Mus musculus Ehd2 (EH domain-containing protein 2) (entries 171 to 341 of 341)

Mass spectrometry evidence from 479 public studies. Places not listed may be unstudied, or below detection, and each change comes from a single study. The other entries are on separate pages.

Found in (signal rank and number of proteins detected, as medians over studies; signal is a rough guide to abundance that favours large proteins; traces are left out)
- bone marrow pro/pre-B cells — rank 2700 of 4200 (1 study)
- cerebral cortex — rank 3500 of 7000 (5 studies, 1600 to 4300)
- brain — rank 3500 of 6300 (14 studies, middle half 2700 to 4000)
- dentate gyrus — rank 3000 of 4700 (1 study)
- retina — rank 3800 of 7300 (3 studies, 3200 to 4600)
- pelvis — rank 3500 of 6100 (1 study)
- thalamus — rank 4200 of 8800 (1 study)
- embryo head — rank 3900 of 7400 (1 study)
- N9 microglia — rank 3600 of 6300 (1 study)
- femur — rank 3600 of 6200 (1 study)
- Ba/F3 cells — rank 3200 of 4900 (1 study)
- activated B cells — rank 4100 of 7800 (2 studies, 2400 to 5800)
- NSC-34 cells — rank 3700 of 6300 (1 study)
- MH22a cells — rank 3700 of 6300 (1 study)
- anterior presomitic mesoderm — rank 4300 of 7500 (1 study)
- spermatocytes — rank 4100 of 7000 (1 study)
- CD8+ T cells — rank 4400 of 7700 (3 studies, 3900 to 5400)
- somites — rank 4700 of 7500 (1 study)
- striatum — rank 4700 of 7200 (4 studies, 3000 to 5100)
- spinal cord stem cell cultures — rank 4900 of 7700 (1 study)
- bone marrow-derived macrophages — rank 5200 of 7800 (1 study)

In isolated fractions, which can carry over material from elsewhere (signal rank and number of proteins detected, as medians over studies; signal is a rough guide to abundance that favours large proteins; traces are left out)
- lung, nuclear extract — rank 28 of 7400 (1 study)
- lung, integral membranes — rank 20 of 2200 (1 study)
- lung, soluble fraction — rank 25 of 1900 (1 study)
- lung, extracellular vesicles — rank 35 of 2600 (1 study)
- dermal microvascular endothelial cells, extracellular vesicles — rank 49 of 3300 (1 study)
- urinary bladder, integral membranes — rank 37 of 1800 (1 study)
- gonadal white adipocytes, culture medium — rank 85 of 6900 (1 study)
- lung, insoluble fraction — rank 49 of 2000 (1 study)
- brown adipocytes, mitochondria — rank 67 of 3200 (1 study)
- HCA1 hepatocellular carcinoma cells, extracellular vesicles — rank 30 of 560 (1 study)
- tail tendon, soluble fraction — rank 67 of 2600 (1 study)
- brain microvessels, microvascular fragments — rank 150 of 9100 (1 study)
- 4T1 cells, small extracellular vesicles — rank 91 of 3300 (2 studies, 75 to 110)
- tail tendon, high salt/SDS extract — rank 64 of 1100 (1 study)
- skeletal muscle, integral membranes — rank 63 of 1100 (1 study)
- brain endothelial cells, extracellular vesicles — rank 140 of 4900 (1 study)
- heart, integral membranes — rank 78 of 1100 (1 study)
- adipocytes, extracellular vesicles — rank 100 of 1800 (1 study)
- heart, membranes — rank 180 of 3800 (2 studies, 170 to 200)
- intestine, integral membranes — rank 150 of 1900 (1 study)
- gastrocnemius muscle, soluble fraction — rank 220 of 4300 (1 study)
- brown adipose tissue, mitochondria — rank 130 of 1200 (5 studies, 51 to 330)
- C2C12 cells, extracellular vesicles — rank 100 of 540 (1 study)
- brain endothelial cells, culture medium — rank 200 of 2000 (1 study)
- heart left ventricle, soluble fraction — rank 310 of 3800 (1 study)
- cultured cancer cell lines, extracellular vesicles — rank 190 of 1400 (1 study)
- sciatic nerve, myelin — rank 170 of 1000 (1 study)
- 4T1 cells, big extracellular vesicles — rank 140 of 620 (1 study)
- MC3T3-E1 cells, matrix vesicles — rank 240 of 1600 (1 study)
- embryonic fibroblasts, membranes — rank 370 of 3700 (1 study)
- skeletal muscle, myofibrillar fraction — rank 200 of 1100 (1 study)
- Melan-A cells, extracellular vesicles — rank 180 of 830 (1 study)
- K7M2 cells, extracellular vesicles — rank 170 of 700 (1 study)
- heart, decellularized extracellular matrix — rank 350 of 2600 (1 study)
- skeletal muscle, soluble fraction — rank 380 of 3100 (1 study)
- heart, mitochondria — rank 300 of 1900 (4 studies, 190 to 770)
- embryonic fibroblasts, chromatin gradient fraction 4 — rank 330 of 1900 (1 study)
- blood plasma, extracellular vesicles — rank 300 of 1500 (1 study)
- skeletal muscle, insoluble fraction — rank 330 of 1800 (1 study)
- small intestinal epithelial cells, membranes — rank 660 of 6400 (1 study)
- primary myoblasts, cytoplasm — rank 530 of 3800 (1 study)
- B16-F10 cells, extracellular vesicles — rank 330 of 1300 (1 study)
- prostate dorsolateral lobe, extracellular matrix — rank 350 of 1200 (1 study)
- kidney, nuclear extract — rank 900 of 7200 (1 study)
- small intestinal epithelial cells, cytosol — rank 830 of 4900 (1 study)
- spleen, integral membranes — rank 560 of 2200 (1 study)
- hippocampus, synaptic membranes — rank 720 of 2900 (1 study)
- C2C12 cells, cytoplasm — rank 1200 of 6900 (1 study)
- prefrontal cortex, synaptic membranes — rank 840 of 3100 (1 study)
- hepatic stellate cells, membranes — rank 940 of 3900 (1 study)
- bone marrow, membranes — rank 1500 of 8900 (1 study)
- bone marrow, cytoplasm — rank 2200 of 8000 (1 study)

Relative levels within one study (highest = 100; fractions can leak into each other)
- glomerular endothelial cells 100, podocytes 41, mesangial cells 23
- kidney 100, brain 30, liver 27
- intestinal smooth muscle 100, intestinal villus 26, intestinal crypt (Paneth cell-enriched) 18
- lung 100, kidney 10
- kidney 100, liver 34, brain 26
- gonadal adipose tissue 100, subcutaneous white adipose tissue 76, lung 45, stomach 16, down to liver 1
- sciatic nerve 100, paw skin 45, dorsal root ganglion 22, dorsal spinal cord 2
- cerebellum 100, tectum 77, olfactory bulb 69, hippocampus 65, down to striatum 47
- fractions of 4T1 cells: small extracellular vesicles 100, blebbisomes 8, motile vesicles 7, large extracellular vesicles 3, down to 2800 g pellet 1

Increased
- activated vs naive — primary B cells from mouse lymph nodes — 2-fold (n=3)
- anti-IgM (40 h) vs naive — B cells purified from lymph nodes of adult C57BL/6 mice — 1.6-fold (n=3)
- Compound 27 Elovl1 inhibitor (7 days) vs vehicle — membrane fraction of bone marrow cells from INR leukemic mice co-cultured with bone marrow endothelial cells — 1.8-fold (n=3)
- leukemia with heterozygous mutant IL7R vs control pro/pre-B cells — sorted CD45-intermediate B220-intermediate IgM-negative pro- and pre-B cell precursors from bone marrow of mice — 1.6-fold (n=3)
- C. rodentium-attached vs non-attached cells, wild-type infection at 6 dpi — EpCAM+ colonic epithelial cells sorted from distal colon of C57BL/6 mice — 3.5-fold (n=3)
- C. rodentium-attached vs non-attached cells, CRM12 infection at 6 dpi — EpCAM+ colonic epithelial cells sorted from distal colon of C57BL/6 mice — 3.1-fold (n=3)
- Ctu1 knockout vs control, both DMSO — mouse EPP2 pancreatic cancer cells with doxycycline-induced Cas9 — 1.6-fold (n=5)
- Elp3 knockout vs control, both DMSO — mouse EPP2 pancreatic cancer cells with doxycycline-induced Cas9 — 1.6-fold (n=5)
- Ctu1 knockout vs control, both with 50 nM rapamycin — mouse EPP2 pancreatic cancer cells with doxycycline-induced Cas9 — 1.5-fold (n=5)
- Kras G12D induction (doxycycline 24 h) vs uninduced — organic phase (non-RNA-bound) protein fraction (OOPS) of mouse iKras pancreatic ductal adenocarcinoma cells — 1.8-fold (n=8)
- Kras G12D induction (doxycycline 24 h) vs uninduced — mouse iKras pancreatic ductal adenocarcinoma cells — 2.1-fold (n=2)
- unilateral ureteral obstruction vs sham operation — kidney of adult mice — 20-fold (n=5)
- 4 weeks vs 1 week of age — kidney of C57BL/6J mice — 1.5-fold (n=10)
- 32 °C vs 37 °C, both in 350 mOsm/l medium — quiescent primary lung fibroblasts from mice, grown to confluence in culture — 1.8-fold (n=2)
- beta-cell Vps41 knockout vs floxed control — pancreatic islets of female mice — 2-fold (n=3)
- round spermatids vs late diplotene spermatocytes — sorted male germ cells from mouse testis — 3.2-fold (n=3)
- NHWD870 (4 mg/kg, 3 weeks) vs untreated — testis of six-week-old male C57 mice — 1.6-fold (n=3)
- pathogenic Th2 (TSLP + anti-GITR) vs classical Th2 polarisation, in HDAC1 knockout cells — in vitro polarised CD4+ T cells from spleen and lymph nodes of mice — 2.3-fold (n=4)

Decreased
- low-quality vs standard-quality feeder layer, medium at 6 h — conditioned medium of lethally irradiated mouse 3T3-J2 fibroblast feeder cells — quantified only in SQ 6 h (n=3)
- low-quality vs standard-quality feeder layer, medium at 16 h — conditioned medium of lethally irradiated mouse 3T3-J2 fibroblast feeder cells — 2.2-fold (n=3)
- Lactobacillus reuteri lysate vs untreated, day 8 of differentiation — 3T3-L1 adipocytes differentiated in culture — 1.8-fold (n=4)
- high-fat diet vs normal chow diet — aorta arch of adult male Ldlr-/- mice — 1.7-fold (n=5)
- high-fat diet vs regular chow diet, 6 months — aorta of Ldlr-deficient mice — 1.8-fold (n=4)
- anti-CD40 + IL-4 (40 h) vs naive — B cells purified from lymph nodes of adult C57BL/6 mice — 1.7-fold (n=3)
- quizartinib (24 h) vs untreated — mouse Ba/F3 cells expressing FLT3-ITD with the insertion in the juxtamembrane domain — 2-fold (n=4)
- quizartinib (24 h) vs untreated — mouse Ba/F3 cells expressing FLT3-ITD with the insertion in the tyrosine kinase domain — 2.1-fold (n=4)
- midostaurin (100 nM, 24 h) vs untreated — subcellular fractions of mouse Ba/F3 cells expressing FLT3-ITD in the juxtamembrane domain — 2.6-fold (n=3)
- cold (6 °C) for 24 h vs thermoneutrality (30 °C) — crude mitochondrial fraction from brown adipose tissue of adult mice — 1.6-fold (n=3)
- cold (6 °C) for 3 days vs thermoneutrality (30 °C) — crude mitochondrial fraction from brown adipose tissue of adult mice — 3-fold (n=3)
- cold (6 °C) for 7 days vs thermoneutrality (30 °C) — crude mitochondrial fraction from brown adipose tissue of adult mice — 2.6-fold (n=3)
- 24 h starvation vs untreated — cultured Kras-driven mouse cancer cells (PMXS vector control line) — 1.4-fold (n=3)
- unstable plaque vs healthy plaque-free artery — carotid artery and aortic vessel segments of ApoE-/- C57BL/6J mice on a high-fat diet after tandem stenosis surgery — 2.3-fold (n=8)
- DSS colitis day 10 vs healthy — decellularized extracellular matrix of colon from mice — 2.4-fold (n=5)
- DSS colitis day 38 vs healthy — decellularized extracellular matrix of colon from mice — 3-fold (n=5)
- DSS colitis day 80 vs healthy — decellularized extracellular matrix of colon from mice — 2.1-fold (n=5)
- CYLD-deficient vs wild-type, day 4 of reprogramming — mouse embryonic fibroblasts and early iPSC colonies during reprogramming with Yamanaka factors — 1.5-fold (n=3)
- day 3 vs day 0 of reprogramming, wild-type — mouse embryonic fibroblasts and early iPSC colonies during reprogramming with Yamanaka factors — 3.7-fold (n=3)
- day 3 vs day 0 of reprogramming, CYLD-deficient — mouse embryonic fibroblasts and early iPSC colonies during reprogramming with Yamanaka factors — 1.7-fold (n=3)
- 8 weeks high-fat diet vs 8 weeks regular chow — epididymal visceral white adipose tissue of mice — 3.7-fold (n=5)
- 4 weeks high-fat diet then 4 weeks chow vs 8 weeks regular chow — epididymal visceral white adipose tissue of mice — 4.2-fold (n=5)
- RDEB vs wild type, 3-4 weeks old — forepaws of mice — 1.8-fold (n=3)
- medium from Atg7 knockout adipocytes vs medium from wild type adipocytes, both on high-fat diet — medium conditioned for 24 h by gonadal white adipose tissue adipocytes from high-fat-diet-fed mice — 5.8-fold (n=4)
- Ssbp1 knockout vs control — ultrapure mitochondria isolated from hearts of 17-week-old mice — 1.8-fold (n=5)
- heterozygous Chchd10 mutant knock-in vs wild type — heart tissue of mice — 1.5-fold (n=4)
- Rbm20 P635L knock-in vs wild type — NP-40 soluble fraction of left ventricles of 14-17 week old mice — 1.3-fold (n=6)
- hypoxia (10% O2) 48 h vs normoxia — mouse HL-1 cardiomyocyte cells — 2.1-fold (n=3)
- wild-type Citrobacter rodentium infection vs uninfected — intestinal epithelial cells isolated from the colon of mice — 2-fold (n=2)
- Slc33a1 knockout with empty vector vs Slc33a1 cDNA add-back — Slc33a1 knockout KPK mouse lung cancer cells — 1.4-fold (n=3)
- bleomycin-induced fibrosis at day 28 vs healthy day 0 — lung tissue of mice — 1.6-fold (n=4)
- bleomycin vs saline, in Vcan heterozygous mice — lung tissue of mice — 2.4-fold (n=3)
- bleomycin (21 days) vs PBS, in wild type — lung of adult C57BL/6J mice — 1.4-fold (n=3)
- day 21 vs day 7 of osteogenic differentiation — matrix vesicles isolated from extracellular matrix of MC3T3-E1 mouse osteoblast cultures — 1.4-fold (n=3)
- osmotic stress (sucrose 450 mosm/L, 24 h) vs control medium, both Bpgm knockdown — mouse embryonic fibroblast (MEF) cells — 1.7-fold (n=5)
- APP NL-G-F knock-in vs wild type, 12 months old — CD11b-positive microglia isolated from cerebrum of mice — 4.6-fold (n=3)
- Pkp2 conditional knockout vs control — right ventricle of mice — 1.3-fold (n=5)
- spared nerve injury vs sham surgery, 14 days after — sciatic nerve of 4-week-old male mice — 1.5-fold (n=6)
- zygotene vs leptotene spermatocytes — sorted male germ cells from mouse testis — 2.2-fold (n=3)
- smooth muscle-specific LRP1 knockout vs wild type — superior mesenteric artery of 14-week-old mice — 3-fold (n=4)

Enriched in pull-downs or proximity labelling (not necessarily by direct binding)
- FLAG-MTFP1 pull-down vs wild type control pull-down — anti-FLAG pull-downs from hearts of adult mice — 5.2-fold (n=4)

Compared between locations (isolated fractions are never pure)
- MoVes vs small EVs — extracellular vesicles from mouse 4T1 breast cancer cells — 13-fold lower (n=3)
- MoVes vs large EVs — extracellular vesicles from mouse 4T1 breast cancer cells — 2-fold higher (n=3)
- brain capillary fraction vs whole brain lysate — Mus musculus — 5-fold higher (n=4)
- isolated brain endothelial cells vs full brain tissue — Mus musculus — 33-fold higher (n=4)
- cerebellum vs hippocampus, males — Mus musculus synaptic membranes — 22-fold lower (n=4)
- cerebellum vs frontal cortex — Mus musculus — 1.8-fold higher (n=8)
- distal vs proximal colon epithelium — Mus musculus — 1.7-fold higher (n=4)
- dorsal spinal cord vs dorsal root ganglia — Mus musculus — 11-fold lower (n=6)
- crypt region (Paneth cell-enriched) vs smooth muscle — laser-capture microdissected regions of mouse small intestine — 5.3-fold lower (n=3)
- kidney vs brain — Mus musculus — 3.3-fold higher (n=2)
- kidney vs brain — Mus musculus — 3.7-fold higher (n=2)
- kidney vs liver, ZT4 — Mus musculus nuclear extract — 12-fold higher (n=3)
- kidney vs liver, ZT7 — Mus musculus nuclear extract — 7.3-fold higher (n=3)
- kidney vs liver, ZT10 — Mus musculus nuclear extract — 3.7-fold higher (n=3)
- lung vs kidney — Mus musculus — 8.8-fold higher (n=3)
- lung vs liver — Mus musculus membranes — 480-fold higher (n=3)
- lung vs liver, ZT7 — Mus musculus nuclear extract — 180-fold higher (n=3)
- lung vs liver, ZT10 — Mus musculus nuclear extract — 120-fold higher (n=3)
- mesangial cells vs endothelial cells — Mus musculus — 4.1-fold lower (n=5)
- podocytes vs endothelial cells — Mus musculus — 2.4-fold lower (n=5)
- epithelial cell-enriched fraction vs whole jejunum tissue — Mus musculus — 5-fold lower (n=9)

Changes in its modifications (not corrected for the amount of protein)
- S438 phosphorylation (Q8BH64): human ULK1 re-expression vs vector control, both starved in HBSS — ULK1/ULK2 double knockout mouse embryonic fibroblasts — 1.8-fold lower (n=5)
- S438 phosphorylation (Q8BH64): 32 °C vs 37 °C, both in 350 mOsm/l medium — quiescent primary lung fibroblasts from mice, grown to confluence in culture — 1.9-fold higher (n=2)
- S484 phosphorylation (Q8BH64): BCNU and auranofin (2 h) vs untreated, both stimulated with insulin — 3T3-L1 adipocytes differentiated in culture from fibroblasts — 1.6-fold lower (n=4)
- S484 phosphorylation (Q8BH64): insulin stimulation vs no insulin, both untreated — 3T3-L1 adipocytes differentiated in culture from fibroblasts — 3.5-fold higher (n=4)
- S484 phosphorylation (Q8BH64): insulin (100 nM, 10 min) vs no insulin, in control cells — mouse 3T3-L1 adipocytes differentiated in culture — 3.9-fold higher (n=6)
- S484 phosphorylation (Q8BH64): insulin (100 nM, 10 min) vs no insulin, in dexamethasone-treated cells — mouse 3T3-L1 adipocytes differentiated in culture — 2.8-fold higher (n=4)
- S484 phosphorylation (Q8BH64): insulin (100 nM, 10 min) vs no insulin, in TNF-treated cells — mouse 3T3-L1 adipocytes differentiated in culture — 4.7-fold higher (n=4)
- S484 phosphorylation (Q8BH64): insulin (100 nM, 10 min) vs no insulin, in MPQ-treated cells — mouse 3T3-L1 adipocytes differentiated in culture — 4-fold higher (n=4); this study has 2 more such comparisons
- Y458 phosphotyrosine (Q8BH64): Fgfr2 lacking exon 18 vs full-length Fgfr2 — mouse NMuMG mammary epithelial cells stably expressing the indicated construct — 2.7-fold higher (n=3)